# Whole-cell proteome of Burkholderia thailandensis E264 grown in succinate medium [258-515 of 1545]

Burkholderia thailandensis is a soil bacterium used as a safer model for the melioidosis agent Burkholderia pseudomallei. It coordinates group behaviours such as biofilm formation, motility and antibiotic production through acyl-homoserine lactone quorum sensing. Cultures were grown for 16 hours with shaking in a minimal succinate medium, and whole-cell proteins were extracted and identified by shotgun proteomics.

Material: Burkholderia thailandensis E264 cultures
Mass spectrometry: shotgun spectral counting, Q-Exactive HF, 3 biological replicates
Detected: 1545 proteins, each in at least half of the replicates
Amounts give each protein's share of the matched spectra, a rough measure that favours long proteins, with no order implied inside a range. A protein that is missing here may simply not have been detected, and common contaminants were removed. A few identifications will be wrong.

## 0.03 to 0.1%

| id | name |
| --- | --- |
| argH | Argininosuccinate lyase |
| BTH_I0730 | Nucleotide-binding protein BTH_I0730 |
| cysS | Cysteine--tRNA ligase |
| dnaJ | Chaperone protein DnaJ |
| efp | Elongation factor P |
| gatA | Glutamyl-tRNA(Gln) amidotransferase subunit A |
| gatB | Aspartyl/glutamyl-tRNA(Asn/Gln) amidotransferase subunit B |
| gltX | Glutamate--tRNA ligase |
| hisA | 1-(5-phosphoribosyl)-5-[(5-phosphoribosylamino)methylideneamino] imidazole-4-carboxamide isomerase |
| hisS | Histidine--tRNA ligase |
| hisZ | ATP phosphoribosyltransferase regulatory subunit |
| hscA | Chaperone protein HscA homolog |
| leuB | 3-isopropylmalate dehydrogenase |
| leuC | 3-isopropylmalate dehydratase large subunit |
| ligA | DNA ligase |
| lptD | LPS-assembly protein LptD |
| lpxD | UDP-3-O-acylglucosamine N-acyltransferase |
| lysS | Lysine--tRNA ligase |
| murC | UDP-N-acetylmuramate--L-alanine ligase |
| mutS | DNA mismatch repair protein MutS |
| ndk | Nucleoside diphosphate kinase |
| pheS | Phenylalanine--tRNA ligase alpha subunit |
| purM | Phosphoribosylformylglycinamidine cyclo-ligase |
| queF | NADPH-dependent 7-cyano-7-deazaguanine reductase |
| rmlD | dTDP-4-dehydrorhamnose reductase |
| rplO | Large ribosomal subunit protein uL15 |
| rpsI | Small ribosomal subunit protein uS9 |
| rpsM | Small ribosomal subunit protein uS13 |
| rpsQ | Small ribosomal subunit protein uS17 |
| secB | Protein-export protein SecB |
| surA | Chaperone SurA |
| tolB | Tol-Pal system protein TolB |
| trpA | Tryptophan synthase alpha chain |
| tyrS | Tyrosine--tRNA ligase |
| wbiB | dTDP-L-rhamnose 4-epimerase |
| WP_004185176.1 | glutathione S-transferase N-terminal domain-containing protein |
| WP_004185828.1 | 30S ribosomal protein S15 |
| WP_004186056.1 | 6,7-dimethyl-8-ribityllumazine synthase |
| WP_004186391.1 | 50S ribosomal protein L28 |
| WP_004189402.1 | 30S ribosomal protein S16 |
| WP_004189550.1 | rod shape-determining protein |
| WP_004193360.1 | 30S ribosomal protein S18 |
| WP_004193673.1 | 30S ribosomal protein S6 |
| WP_004194406.1 | glycine zipper 2TM domain-containing protein |
| WP_004197924.1 | 50S ribosomal protein L17 |
| WP_004197937.1 | 30S ribosomal protein S11 |
| WP_004197948.1 | 30S ribosomal protein S14 |
| WP_004198368.1 | 50S ribosomal protein L11 |
| WP_004199275.1 | 50S ribosomal protein L23 |
| WP_004199280.1 | 30S ribosomal protein S10 |
| WP_004199856.1 | 50S ribosomal protein L29 |
| WP_004525645.1 | transcription termination/antitermination protein NusG |
| WP_009888317.1 | GTP-binding protein, partial |
| WP_009888413.1 | preprotein translocase subunit SecY |
| WP_009888453.1 | cytochrome c4 |
| WP_009888565.1 | cytochrome bc complex cytochrome b subunit |
| WP_009888567.1 | cytochrome c1 |
| WP_009888581.1 | type VI secretion system baseplate subunit TssK |
| WP_009888637.1 | nitroreductase family protein |
| WP_009888700.1 | PDZ domain-containing protein |
| WP_009888723.1 | enoyl-CoA hydratase |
| WP_009888738.1 | porin |
| WP_009888765.1 | UDP-N-acetylmuramoyl-tripeptide--D-alanyl-D-alanine ligase |
| WP_009888939.1 | signal recognition particle protein |
| WP_009888946.1 | histone H1-like DNA-binding protein |
| WP_009888957.1 | thiol peroxidase |
| WP_009889168.1 | NAD(P)(+) transhydrogenase (Re/Si-specific) subunit beta |
| WP_009889191.1 | YceI family protein |
| WP_009889234.1 | metalloprotease TldD |
| WP_009889240.1 | DNA repair protein RecN |
| WP_009889282.1 | mechanosensitive ion channel family protein |
| WP_009889285.1 | mannose-1-phosphate guanylyltransferase/mannose-6-phosphate isomerase |
| WP_009889297.1 | glycosyltransferase family 4 protein |
| WP_009889399.1 | peroxiredoxin |
| WP_009889484.1 | DUF2957 domain-containing protein |
| WP_009889577.1 | dihydroorotase |
| WP_009889583.1 | dTDP-glucose 4,6-dehydratase |
| WP_009889597.1 | methyltransferase domain-containing protein |
| WP_009889624.1 | protein-L-isoaspartate O-methyltransferase |
| WP_009889661.1 | bifunctional 3,4-dihydroxy-2-butanone-4-phosphate synthase/GTP cyclohydrolase II |
| WP_009889689.1 | glucose-6-phosphate dehydrogenase |
| WP_009889747.1 | YicC family protein |
| WP_009889852.1 | UDP-glucose/GDP-mannose dehydrogenase family protein |
| WP_009889937.1 | class II fumarate hydratase |
| WP_009889992.1 | 3-oxoacyl-ACP reductase FabG |
| WP_009890010.1 | beta-ketoacyl-ACP synthase II |
| WP_009890152.1 | oxygen response regulator transcription factor FixJ |
| WP_009890165.1 | IscS subfamily cysteine desulfurase |
| WP_009890191.1 | 3-deoxy-8-phosphooctulonate synthase |
| WP_009890211.1 | tryptophan--tRNA ligase |
| WP_009890214.1 | 4-hydroxy-tetrahydrodipicolinate synthase |
| WP_009890216.1 | outer membrane protein assembly factor BamC |
| WP_009890278.1 | inositol monophosphatase |
| WP_009890286.1 | peptidyl-prolyl cis-trans isomerase |
| WP_009890338.1 | ATP-grasp domain-containing protein |
| WP_009890418.1 | 2,3,4,5-tetrahydropyridine-2,6-dicarboxylate N-succinyltransferase |
| WP_009890477.1 | SPFH/Band 7/PHB domain protein |
| WP_009890550.1 | acetylornithine deacetylase |
| WP_009890561.1 | carboxymuconolactone decarboxylase family protein |
| WP_009890634.1 | peptidylprolyl isomerase |
| WP_009890652.1 | acetyl-CoA C-acyltransferase |
| WP_009890747.1 | DegT/DnrJ/EryC1/StrS aminotransferase family protein |
| WP_009890754.1 | pyridoxal phosphate-dependent aminotransferase |
| WP_009890756.1 | homoserine dehydrogenase |
| WP_009890806.1 | peptidoglycan DD-metalloendopeptidase family protein |
| WP_009890808.1 | RNA polymerase sigma factor RpoS |
| WP_009890827.1 | outer membrane protein assembly factor BamB |
| WP_009890865.1 | polyhydroxyalkanoate synthesis repressor PhaR |
| WP_009890877.1 | cystathionine beta-lyase |
| WP_009891025.1 | iron-containing alcohol dehydrogenase |
| WP_009891077.1 | acyl-CoA dehydrogenase family protein |
| WP_009891203.1 | cyclic peptide export ABC transporter |
| WP_009891213.1 | TauD/TfdA family dioxygenase |
| WP_009891245.1 | multidrug efflux RND transporter permease subunit, partial |
| WP_009891247.1 | MexX/AxyX family multidrug efflux RND transporter periplasmic adaptor subunit |
| WP_009891306.1 | sugar ABC transporter substrate-binding protein |
| WP_009891308.1 | CysB family HTH-type transcriptional regulator |
| WP_009891321.1 | sulfate ABC transporter substrate-binding protein |
| WP_009891398.1 | cystine ABC transporter substrate-binding protein |
| WP_009891438.1 | RNA chaperone Hfq |
| WP_009891488.1 | translational GTPase TypA |
| WP_009891529.1 | hypothetical protein |
| WP_009891623.1 | FAD-binding oxidoreductase |
| WP_009891646.1 | UTP--glucose-1-phosphate uridylyltransferase GalU |
| WP_009891653.1 | FecR domain-containing protein |
| WP_009891711.1 | glycoside hydrolase family 3 protein |
| WP_009891761.1 | hypothetical protein |
| WP_009891853.1 | ATP-binding protein |
| WP_009891856.1 | type I restriction endonuclease subunit R |
| WP_009891917.1 | glutamine-hydrolyzing carbamoyl-phosphate synthase small subunit |
| WP_009891998.1 | GGDEF domain-containing protein |
| WP_009892047.1 | Fe(3+) ABC transporter substrate-binding protein |
| WP_009892054.1 | NAD(P)H-binding protein |
| WP_009892134.1 | glutathione S-transferase |
| WP_009892140.1 | acyl-CoA dehydrogenase family protein |
| WP_009892168.1 | NADH-quinone oxidoreductase subunit NuoF |
| WP_009892185.1 | NAD(P)H-quinone oxidoreductase |
| WP_009892254.1 | sensor histidine kinase KdpD |
| WP_009892266.1 | quinone oxidoreductase |
| WP_009892280.1 | phosphoribosylamine--glycine ligase |
| WP_009892293.1 | ribonuclease G |
| WP_009892334.1 | DEAD/DEAH box helicase |
| WP_009892372.1 | PLP-dependent aminotransferase family protein |
| WP_009892382.1 | DNA topoisomerase IV subunit A |
| WP_009892383.1 | DNA topoisomerase IV subunit B |
| WP_009892422.1 | YbhB/YbcL family Raf kinase inhibitor-like protein |
| WP_009892455.1 | inorganic diphosphatase |
| WP_009892459.1 | heme biosynthesis protein HemY |
| WP_009892510.1 | SIMPL domain-containing protein |
| WP_009892525.1 | sulfate adenylyltransferase subunit CysD |
| WP_009892529.1 | nitrite/sulfite reductase |
| WP_009892560.1 | acetylornithine transaminase |
| WP_009892596.1 | RsmB/NOP family class I SAM-dependent RNA methyltransferase |
| WP_009892644.1 | superoxide dismutase |
| WP_009892669.1 | ornithine carbamoyltransferase |
| WP_009892738.1 | S-(hydroxymethyl)glutathione dehydrogenase/class III alcohol dehydrogenase |
| WP_009892767.1 | phosphoribosylaminoimidazolesuccinocarboxamide synthase |
| WP_009892775.1 | pyruvate kinase |
| WP_009892854.1 | c-type cytochrome |
| WP_009892929.1 | acetyl-CoA C-acyltransferase |
| WP_009892949.1 | threonine ammonia-lyase, biosynthetic |
| WP_009893001.1 | TOMM precursor leader peptide-binding protein |
| WP_009893031.1 | single-stranded DNA-binding protein |
| WP_009893049.1 | ribosome-associated translation inhibitor RaiA |
| WP_009893070.1 | ribose-phosphate pyrophosphokinase |
| WP_009893084.1 | maleylacetoacetate isomerase |
| WP_009893131.1 | ABC transporter substrate-binding protein |
| WP_009893174.1 | phosphoenolpyruvate--protein phosphotransferase |
| WP_009893178.1 | glutathione synthase |
| WP_009893253.1 | homocysteine S-methyltransferase family protein |
| WP_009893263.1 | thiol:disulfide interchange protein DsbA |
| WP_009893276.1 | carbonate dehydratase |
| WP_009893361.1 | glutamine--fructose-6-phosphate transaminase (isomerizing) |
| WP_009893454.1 | glutathione S-transferase family protein |
| WP_009893486.1 | ferredoxin--NADP reductase |
| WP_009893542.1 | L-glyceraldehyde 3-phosphate reductase |
| WP_009893670.1 | BREX system serine/threonine kinase PglW |
| WP_009893766.1 | pentapeptide repeat-containing protein |
| WP_009893771.1 | type VI secretion system ATPase TssH |
| WP_009893778.1 | acetyl-CoA hydrolase/transferase family protein [pseudomallei group] |
| WP_009893785.1 | phosphoenolpyruvate mutase |
| WP_009893815.1 | peroxiredoxin |
| WP_009893827.1 | ketoacyl-ACP synthase III |
| WP_009893829.1 | 3-oxoacyl-ACP synthase III family protein |
| WP_009893848.1 | aldehyde dehydrogenase |
| WP_009893898.1 | lipopolysaccharide biosynthesis protein RfbH |
| WP_009893903.1 | SLBB domain-containing protein |
| WP_009893913.1 | LysM peptidoglycan-binding domain-containing protein |
| WP_009893968.1 | excinuclease ABC subunit UvrB |
| WP_009894055.1 | AMP-binding protein |
| WP_009894108.1 | M14 family metallopeptidase |
| WP_009894118.1 | hemin-degrading factor |
| WP_009894165.1 | GDL motif peptide-associated radical SAM/SPASM maturase |
| WP_009894171.1 | Fe/S-dependent 2-methylisocitrate dehydratase AcnD |
| WP_009894463.1 | squalene--hopene cyclase |
| WP_009894730.1 | type VI secretion system tube protein Hcp |
| WP_009895127.1 | aspartate aminotransferase family protein |
| WP_009895306.1 | bifunctional enoyl-CoA hydratase/phosphate acetyltransferase |
| WP_009895483.1 | HIT family protein |
| WP_009895568.1 | DUF883 family protein |
| WP_009895611.1 | polysaccharide biosynthesis tyrosine autokinase |
| WP_009895639.1 | chlorinating enzyme |
| WP_009895732.1 | sulfurtransferase |
| WP_009895742.1 | 30S ribosomal protein S21 |
| WP_009895777.1 | TonB-dependent copper receptor |
| WP_009895811.1 | hypothetical protein |
| WP_009895845.1 | aspartate-semialdehyde dehydrogenase |
| WP_009895850.1 | tryptophan synthase subunit beta |
| WP_009895861.1 | amidophosphoribosyltransferase |
| WP_009895868.1 | GDP-mannose 4,6-dehydratase |
| WP_009895880.1 | glycosyltransferase |
| WP_009895884.1 | UTP--glucose-1-phosphate uridylyltransferase GalU |
| WP_009895921.1 | hypothetical protein |
| WP_009896020.1 | Flp pilus assembly complex ATPase component TadA |
| WP_009896076.1 | N-acyl-homoserine lactone dependent regulator BpsR3 |
| WP_009896085.1 | S53 family peptidase |
| WP_009896337.1 | isovaleryl-CoA dehydrogenase |
| WP_009896562.1 | glycosyltransferase |
| WP_009896702.1 | Zn-dependent hydrolase |
| WP_009896703.1 | histone deacetylase family protein |
| WP_009896761.1 | aspartate carbamoyltransferase |
| WP_009896785.1 | hypothetical protein |
| WP_009896787.1 | hypothetical protein |
| WP_009896796.1 | hypothetical protein |
| WP_009896798.1 | MsnO8 family LLM class oxidoreductase |
| WP_009896817.1 | phosphopantetheine-binding protein |
| WP_009896900.1 | universal stress protein |
| WP_009896955.1 | nucleoside 2-deoxyribosyltransferase |
| WP_009896957.1 | thymidylate synthase |
| WP_009896959.1 | class I SAM-dependent methyltransferase |
| WP_009896996.1 | Hsp70 family protein |
| WP_009897276.1 | MerR family transcriptional regulator |
| WP_009897358.1 | CBS domain-containing protein |
| WP_009897500.1 | aspartate/tyrosine/aromatic aminotransferase |
| WP_009897689.1 | type 1 glutamine amidotransferase domain-containing protein |
| WP_009897801.1 | asparagine synthase (glutamine-hydrolyzing) |
| WP_009904404.1 | cysteine synthase CysM |
| WP_011400806.1 | DUF6531 domain-containing protein |
| WP_011400982.1 | membrane protein |
| WP_011400985.1 | O-succinylhomoserine sulfhydrylase |
| WP_011401673.1 | BREX-2 system adenine-specific DNA-methyltransferase PglX |
| WP_011401806.1 | TIM44-like domain-containing protein |
| WP_011401834.1 | efflux RND transporter periplasmic adaptor BpeA |
| WP_011401901.1 | serine protease inhibitor ecotin |
| WP_011401921.1 | lactonase family protein |
| WP_011402302.1 | flavodoxin-dependent (E)-4-hydroxy-3-methylbut-2-enyl-diphosphate synthase |
| WP_011402313.1 | ABC-F family ATPase |
| WP_011402551.1 | tetratricopeptide repeat protein |
| WP_025369780.1 | bifunctional [glutamate--ammonia ligase]-adenylyl-L-tyrosine phosphorylase/[glutamate--ammonia-ligase] adenylyltransferase |
| WP_025369847.1 | outer membrane protein assembly factor BamE |
| WP_025369857.1 | aldo/keto reductase |
| WP_025369879.1 | transporter substrate-binding domain-containing protein |
| WP_025404080.1 | restriction endonuclease subunit S |
| WP_025404095.1 | succinyldiaminopimelate transaminase |
| WP_025404124.1 | cytochrome c biogenesis protein ResB |
| WP_025404208.1 | DUF748 domain-containing protein |
| WP_080554852.1 | peptide chain release factor 2 |
| WP_165981632.1 | efflux transporter outer membrane subunit |